== Retinal proteome of rhodopsin P23H heterozygous mice versus wild-type littermates ==

Whole retinas from mice carrying one copy of the P23H rhodopsin mutation were compared with those of wild-type littermates, all about three months old. P23H is a common human cause of autosomal dominant retinitis pigmentosa. The mutant rhodopsin misfolds, which stresses rods so that they die gradually, while cones are lost only later.

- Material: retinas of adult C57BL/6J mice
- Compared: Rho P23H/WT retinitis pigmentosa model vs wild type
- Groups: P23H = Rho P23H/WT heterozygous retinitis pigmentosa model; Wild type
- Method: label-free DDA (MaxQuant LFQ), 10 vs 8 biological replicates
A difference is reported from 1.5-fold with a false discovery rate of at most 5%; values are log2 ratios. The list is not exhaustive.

Of 2261 proteins tested, 29 were higher and 47 lower in “P23H” than in “Wild type”.

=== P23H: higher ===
- A2m, Alpha-2-macroglobulin-P [Q6GQT1] — +4.2
- Gfap, Glial fibrillary acidic protein [P03995] — +1.7
- Cd44, CD44 antigen [P15379] — +1.4
- Lamb2, Laminin subunit beta-2 [Q61292] — +1.3
- Plec, Plectin [Q9QXS1] — +1.2
- Flna, Filamin-A [Q8BTM8] — +1.1
- Clic1, Chloride intracellular channel protein 1 [Q9Z1Q5] — +1.1
- Tagln2, Transgelin-2 [Q9WVA4] — +1.1
- Parp1, Poly [ADP-ribose] polymerase [Q921K2] — +1.0
- Vwa5a, von Willebrand factor A domain-containing protein 5A [Q99KC8] — +0.9
- Aldh1l1, Cytosolic 10-formyltetrahydrofolate dehydrogenase [Q8R0Y6] — +0.9
- Cmpk2, UMP-CMP kinase 2, mitochondrial [Q3U5Q7] — +0.9
- Crym, Ketimine reductase mu-crystallin [O54983] — +0.9
- Lrp1, Prolow-density lipoprotein receptor-related protein 1 [Q91ZX7] — +0.8
- Plxnb2, Plexin-B2 [B2RXS4] — +0.8
- Dclk1, Serine/threonine-protein kinase DCLK1 [Q9JLM8] — +0.8
- Stat1, Signal transducer and activator of transcription 1 [P42225] — +0.7
- Chp1, Calcineurin B homologous protein 1 [P61022] — +0.7
- Ipo5, Importin-5 [Q8BKC5] — +0.7
- Kbtbd11, Kelch repeat and BTB domain-containing protein 11 [Q8BNW9] — +0.7
- Apoe, Apolipoprotein E [P08226] — +0.7
- Akap12, A-kinase anchor protein 12 [Q9WTQ5] — +0.7
- Crip2, Cysteine-rich protein 2 [Q9DCT8] — +0.7
- Cyrib, CYFIP-related Rac1 interactor B [Q921M7] — +0.6
- Oplah, 5-oxoprolinase [Q8K010] — +0.6
- Anxa5, Annexin A5 [P48036] — +0.6
- Plcb4, Phosphoinositide phospholipase C [Q91UZ1] — +0.6
- Fam234a, Protein FAM234A [Q8C0Z1] — +0.6

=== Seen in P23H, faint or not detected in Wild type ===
- Fgf2, Fibroblast growth factor 2 [P15655] — 9/10 replicates

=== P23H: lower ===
- Rho, Rhodopsin [P15409] — -2.2
- Slc24a1, Sodium/potassium/calcium exchanger 1 [Q91WD8] — -1.6
- Gnat1, Guanine nucleotide-binding protein G(t) subunit alpha-1 [P20612] — -1.4
- Tnfaip3, Tumor necrosis factor alpha-induced protein 3 [Q60769] — -1.4
- Rom1, Rod outer segment membrane protein 1 [P32958] — -1.3
- Abca4, Retinal-specific phospholipid-transporting ATPase ABCA4 [O35600] — -1.2
- Prph2, Peripherin-2 [P15499] — -1.2
- Bbs2, BBSome complex member BBS2 [Q9CWF6] — -1.2
- Gucy2f, Retinal guanylyl cyclase 2 [Q5SDA5] — -1.2
- Bbs7, BBSome complex member BBS7 [Q8K2G4] — -1.2
- Bbs1, BBSome complex member BBS1 [Q3V3N7] — -1.1
- Cngb1, Cyclic nucleotide-gated channel beta-1 [E1AZ71] — -1.1
- Rdh12, Retinol dehydrogenase 12 [Q8BYK4] — -1.0
- Gnb1, Guanine nucleotide-binding protein G(I)/G(S)/G(T) subunit beta-1 [P62874] — -0.9
- Agpat3, 1-acyl-sn-glycerol-3-phosphate acyltransferase gamma [Q9D517] — -0.9
- Pde6a, Rod cGMP-specific 3',5'-cyclic phosphodiesterase subunit alpha [P27664] — -0.9
- Rgs9bp, Regulator of G-protein signaling 9-binding protein [Q148R9] — -0.8
- Pde6b, Rod cGMP-specific 3',5'-cyclic phosphodiesterase subunit beta [P23440] — -0.8
- Cnga1, Cyclic nucleotide-gated channel alpha-1 [P29974] — -0.8
- Faim, Fas apoptotic inhibitory molecule 1 [Q9WUD8] — -0.8
- Rcvrn, Recoverin [P34057] — -0.8
- Me2, NAD-dependent malic enzyme, mitochondrial [Q99KE1] — -0.8
- Rgs9, Regulator of G-protein signaling 9 [O54828] — -0.8
- Grk1, Rhodopsin kinase GRK1 [Q9WVL4] — -0.8
- Dgke, Diacylglycerol kinase epsilon [Q9R1C6] — -0.8
- Guca1a, Guanylyl cyclase-activating protein 1 [P43081] — -0.7
- Esrrb, Steroid hormone receptor ERR2 [Q61539] — -0.7
- Lbhd1, LBH domain containing 1 [A0A087WPA0] — -0.7
- Rbp3, Retinol-binding protein 3 [P49194] — -0.7
- Gucy2e, Retinal guanylyl cyclase 1 [P52785] — -0.7
- Bbs9, Protein PTHB1 [Q811G0] — -0.7
- Slc4a7, Anion exchange protein [I1VGT5] — -0.7
- Elmod2, ELMO domain-containing protein 2 [Q8BGF6] — -0.7
- Polr2a, DNA-directed RNA polymerase II subunit RPB1 [P08775] — -0.7
- Dnajc9, DnaJ homolog subfamily C member 9 [Q91WN1] — -0.7
- Hmgb2, High mobility group protein B2 [P30681] — -0.7
- Mfge8, Lactadherin [P21956] — -0.7
- Nxnl1, Nucleoredoxin-like protein 1 [Q8VC33] — -0.7
- Hspa1a, Heat shock 70 kDa protein 1A [Q61696] — -0.7
- Hsbp1, Heat shock factor-binding protein 1 [Q9CQZ1] — -0.7
- Nr2e3, Photoreceptor-specific nuclear receptor [Q9QXZ7] — -0.7
- Tulp1, Tubby-related protein 1 [Q9Z273] — -0.6
- Dis3, Exosome complex exonuclease RRP44 [Q9CSH3] — -0.6
- Ide, Insulin-degrading enzyme [Q9JHR7] — -0.6
- Arl3, ADP-ribosylation factor-like protein 3 [Q9WUL7] — -0.6
- Ybx3, Y-box-binding protein 3 [Q9JKB3] — -0.6
- Hmgn2, Non-histone chromosomal protein HMG-17 [P09602] — -0.6

The lower proteins are mostly rod outer-segment and phototransduction components: rhodopsin, Rom1, peripherin-2, Abca4, Pde6a and Pde6b, the Cnga1 and Cngb1 channel subunits, Gnat1 and Grk1, along with the BBSome subunits Bbs1, Bbs2 and Bbs7 and the rod transcription factor Nr2e3. The higher proteins include reactive-glia and inflammation markers such as Gfap, Cd44, Stat1 and alpha-2-macroglobulin, and Fgf2 was detected only in the mutant retinas. Because rods make up most of the outer retina, their loss in bulk tissue makes rod proteins look lower and can make proteins of surviving inner-retina cells look higher without any change per cell.